== FAM134A/FAM134C double knockout versus wild type in human H9-derived induced neurons at day 12 ==

Human H9 embryonic stem cells were converted into induced neurons over twelve days by switching on the neurogenic transcription factor NGN2, and whole-cell proteomes were compared between wild-type cells and a line lacking the ER-phagy receptors FAM134A (RETREG2) and FAM134C (RETREG3). These receptors sit in the ER membrane and bind LC3/GABARAP proteins to deliver pieces of ER to autophagosomes for degradation. The study asks which ER proteins are normally cleared this way while stem cells become neurons.

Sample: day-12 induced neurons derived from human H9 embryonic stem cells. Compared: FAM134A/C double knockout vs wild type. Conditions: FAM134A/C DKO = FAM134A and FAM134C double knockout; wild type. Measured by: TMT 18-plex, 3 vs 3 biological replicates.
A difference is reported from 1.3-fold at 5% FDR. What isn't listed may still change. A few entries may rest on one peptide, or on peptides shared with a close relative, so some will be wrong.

Of 5974 proteins tested, 50 were higher and 34 lower in “FAM134A/C DKO” than in “wild type”.

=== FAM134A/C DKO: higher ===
TGM2 (Protein-glutamine gamma-glutamyltransferase 2) [P21980]: 2.8-fold, 3/3 agree; PRKCB (Protein kinase C beta type) [P05771]: 2.7-fold, 3/3 agree; LAMA1 (Laminin subunit alpha-1) [P25391]: 2.7-fold, 3/3 agree; LAMB1 (Laminin subunit beta-1) [P07942]: 2.3-fold, 3/3 agree; LAMC1 (Laminin subunit gamma-1) [P11047]: 2.1-fold, 3/3 agree; NID1 (Nidogen-1) [P14543]: 2.1-fold, 3/3 agree; PRAF2 (PRA1 family protein 2) [O60831]: 2-fold, 3/3 agree; L1TD1 (LINE-1 type transposase domain-containing protein 1) [Q5T7N2]: 1.8-fold, 3/3 agree; MRPS12 (Small ribosomal subunit protein uS12m) [O15235]: 1.7-fold, 3/3 agree; MBOAT2 (Membrane-bound glycerophospholipid O-acyltransferase 2) [Q6ZWT7]: 1.6-fold, 3/3 agree; TUBA1C (Tubulin alpha-1C chain) [Q9BQE3]: 1.6-fold, 3/3 agree; IFT27 (Intraflagellar transport protein 27 homolog) [Q9BW83]: 1.6-fold, 3/3 agree; GNB1 (Guanine nucleotide-binding protein G(I)/G(S)/G(T) subunit beta-1) [P62873]: 1.6-fold, 3/3 agree; C1orf167 (Uncharacterized protein C1orf167) [Q5SNV9]: 1.5-fold, 3/3 agree; FAHD1 (Oxaloacetate tautomerase FAHD1, mitochondrial) [Q6P587]: 1.5-fold, 3/3 agree; SPARC (SPARC) [P09486]: 1.5-fold, 3/3 agree; NID2 (Nidogen-2) [Q14112]: 1.5-fold, 3/3 agree; MOB4 (MOB-like protein phocein) [Q9Y3A3]: 1.5-fold, 3/3 agree; PCDHB16 (Protocadherin beta-16) [Q9NRJ7]: 1.5-fold, 3/3 agree; COL18A1 (Collagen alpha-1(XVIII) chain) [P39060]: 1.5-fold, 3/3 agree; U2AF1 (Splicing factor U2AF 35 kDa subunit) [Q01081]: 1.4-fold, 3/3 agree; ILVBL (2-hydroxyacyl-CoA lyase 2) [A1L0T0]: 1.4-fold, 3/3 agree.
PGP (Glycerol-3-phosphate phosphatase) [A6NDG6]: 1.4-fold, 3/3 agree; LAMB2 (Laminin subunit beta-2) [P55268]: 1.4-fold, 3/3 agree; H3C1 (Histone H3.1) [P68431]: 1.4-fold, 3/3 agree; GNB4 (Guanine nucleotide-binding protein subunit beta-4) [Q9HAV0]: 1.4-fold, 3/3 agree; GPAA1 (GPI-anchor transamidase component GPAA1) [O43292]: 1.4-fold, 3/3 agree; SLC25A5 (ADP/ATP translocase 2) [P05141]: 1.4-fold, 3/3 agree; SYVN1 (E3 ubiquitin-protein ligase synoviolin) [Q86TM6]: 1.4-fold, 3/3 agree; VDAC2 (Non-selective voltage-gated ion channel VDAC2) [P45880]: 1.4-fold, 3/3 agree; CYP20A1 (Cytochrome P450 20A1) [Q6UW02]: 1.3-fold, 3/3 agree; HSPA2 (Heat shock-related 70 kDa protein 2) [P54652]: 1.3-fold, 3/3 agree; LRRC59 (Leucine-rich repeat-containing protein 59) [Q96AG4]: 1.3-fold, 3/3 agree; GALNT14 (Polypeptide N-acetylgalactosaminyltransferase 14) [Q96FL9]: 1.3-fold, 3/3 agree; CAT (Catalase) [P04040]: 1.3-fold, 3/3 agree; POLR1D (RPAC2_HUMAN DNA-directed RNA polymerases I and III subunit RPAC2) [Q9Y2S0]: 1.3-fold, 3/3 agree; HSD17B12 (Very-long-chain 3-oxoacyl-CoA reductase) [Q53GQ0]: 1.3-fold, 3/3 agree; TMEM120B (Transmembrane protein 120B) [A0PK00]: 1.3-fold, 3/3 agree; DSTN (Destrin) [P60981]: 1.3-fold, 3/3 agree; LMAN1 (Protein ERGIC-53) [P49257]: 1.3-fold, 3/3 agree; CYBC1 (Cytochrome b-245 chaperone 1) [Q9BQA9]: 1.3-fold, 3/3 agree; TMEM205 (Transmembrane protein 205) [Q6UW68]: 1.3-fold, 3/3 agree; NDUFA8 (NADH dehydrogenase [ubiquinone] 1 alpha subcomplex subunit 8) [P51970]: 1.3-fold, 3/3 agree; TMEM43 (Transmembrane protein 43) [Q9BTV4]: 1.3-fold, 3/3 agree.
MEST (Mesoderm-specific transcript homolog protein) [Q5EB52]: 1.3-fold, 3/3 agree; MRPS6 (Small ribosomal subunit protein bS6m) [P82932]: 1.3-fold, 3/3 agree; MLEC (Malectin) [Q14165]: 1.3-fold, 3/3 agree; SF3B5 (Splicing factor 3B subunit 5) [Q9BWJ5]: 1.3-fold, 3/3 agree; TUBB2A (Tubulin beta-2A chain) [Q13885]: 1.3-fold, 3/3 agree; GAMT (Guanidinoacetate N-methyltransferase) [Q14353]: 1.3-fold, 3/3 agree.

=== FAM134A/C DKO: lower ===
CRYZ (Quinone oxidoreductase) [Q08257]: 9.6-fold, 3/3 agree; RETREG2 (Reticulophagy regulator 2) [Q8NC44]: 6-fold, 3/3 agree; HSPA1L (Heat shock 70 kDa protein 1-like) [P34931]: 2.6-fold, 3/3 agree; REEP3 (Receptor expression-enhancing protein 3) [Q6NUK4]: 2.3-fold, 3/3 agree; STMN1 (Stathmin) [P16949]: 2.1-fold, 3/3 agree; NLRP2 (NACHT, LRR and PYD domains-containing protein 2) [Q9NX02]: 1.8-fold, 3/3 agree; TMSB10 (Thymosin beta-10) [P63313]: 1.7-fold, 3/3 agree; LYN (Tyrosine-protein kinase Lyn) [P07948]: 1.7-fold, 3/3 agree; APBA1 (Amyloid-beta A4 precursor protein-binding family A member 1) [Q02410]: 1.7-fold, 3/3 agree; ATP5PF (ATP synthase peripheral stalk subunit F6, mitochondrial) [P18859]: 1.7-fold, 3/3 agree; EIF4EBP1 (Eukaryotic translation initiation factor 4E-binding protein 1) [Q13541]: 1.6-fold, 3/3 agree; LDHA (L-lactate dehydrogenase A chain) [P00338]: 1.6-fold, 3/3 agree; HSPA1A (HSP71_HUMAN Heat shock 70 kDa protein 1A/1B) [P08107]: 1.5-fold, 3/3 agree; PPP3R1 (Calcineurin subunit B type 1) [P63098]: 1.5-fold, 3/3 agree; REEP4 (Receptor expression-enhancing protein 4) [Q9H6H4]: 1.5-fold, 3/3 agree; PTMS (Parathymosin) [P20962]: 1.5-fold, 3/3 agree; CALM1 (CALM_HUMAN Calmodulin) [P62158]: 1.5-fold, 3/3 agree; DBI (Acyl-CoA-binding protein) [P07108]: 1.5-fold, 3/3 agree; TIMM9 (Mitochondrial import inner membrane translocase subunit Tim9) [Q9Y5J7]: 1.5-fold, 3/3 agree; TCEAL1 (Transcription elongation factor A protein-like 1) [Q15170]: 1.5-fold, 3/3 agree; REEP1 (Receptor expression-enhancing protein 1) [Q9H902]: 1.4-fold, 3/3 agree; MYCBP (c-Myc-binding protein) [Q99417]: 1.4-fold, 3/3 agree.
COX5B (Cytochrome c oxidase subunit 5B, mitochondrial) [P10606]: 1.4-fold, 3/3 agree; SS18 (Protein SSXT) [Q15532]: 1.4-fold, 3/3 agree; GPRASP2 (G-protein coupled receptor-associated sorting protein 2) [Q96D09]: 1.4-fold, 3/3 agree; SCG3 (Secretogranin-3) [Q8WXD2]: 1.4-fold, 3/3 agree; PTMA (Prothymosin alpha) [P06454]: 1.4-fold, 3/3 agree; LAMTOR5 (Ragulator complex protein LAMTOR5) [O43504]: 1.4-fold, 3/3 agree; ARFIP2 (Arfaptin-2) [P53365]: 1.3-fold, 3/3 agree; SYAP1 (Synapse-associated protein 1) [Q96A49]: 1.3-fold, 3/3 agree; MTPN (Myotrophin) [P58546]: 1.3-fold, 3/3 agree; PJA1 (E3 ubiquitin-protein ligase Praja-1) [Q8NG27]: 1.3-fold, 3/3 agree; SELENOO (Protein adenylyltransferase SelO, mitochondrial) [Q9BVL4]: 1.3-fold, 3/3 agree; CRABP1 (Cellular retinoic acid-binding protein 1) [P29762]: 1.3-fold, 3/3 agree.

FAM134A (RETREG2) itself is strongly reduced, and ER proteins as a class are slightly higher, while the tubule-shaping proteins REEP3, REEP4 and REEP1 are lower. Laminin-111 chains and nidogens rise, but these are also components of the Matrigel coating the cells grow on, so part of their signal may come from the culture surface. The lines are separately derived clones, so isolated large changes such as the drop in quinone oxidoreductase (CRYZ) may reflect clonal variation rather than ER-phagy.